== Amuc_0030 Aminoglycoside phosphotransferase domain-containing protein, Akkermansia muciniphila [B2UL88] ==

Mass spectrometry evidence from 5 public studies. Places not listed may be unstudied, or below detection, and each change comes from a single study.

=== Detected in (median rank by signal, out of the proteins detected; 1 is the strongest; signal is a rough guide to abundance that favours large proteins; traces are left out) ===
cultured cells | #100 of 710 (3 studies, 100 to 230)
feces (Mus musculus with Bacteroides caecimuris with Akkermansia muciniphila) | #900 of 3900 (1 study)

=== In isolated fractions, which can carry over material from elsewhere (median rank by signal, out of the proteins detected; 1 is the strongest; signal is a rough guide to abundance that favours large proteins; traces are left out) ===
cultured cells, EV-free supernatant | #59 of 1000 (1 study)
cultured cells, extracellular vesicles | #110 of 1200 (1 study)

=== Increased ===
added Akkermansia muciniphila vs Bacteroides caecimuris alone, in control mice [feces of gnotobiotic mice colonized with Bacteroides caecimuris]: quantified only in wild type, +Akkermansia (n=6)
added Akkermansia muciniphila vs Bacteroides caecimuris alone, in Hsp60-deleted mice [feces of gnotobiotic mice colonized with Bacteroides caecimuris]: quantified only in Hsp60 deletion, +Akkermansia (n=6)

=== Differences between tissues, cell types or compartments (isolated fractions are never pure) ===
extracellular vesicles vs EV-free supernatant [secreted fractions of Akkermansia muciniphila culture medium]: 3x lower (n=3)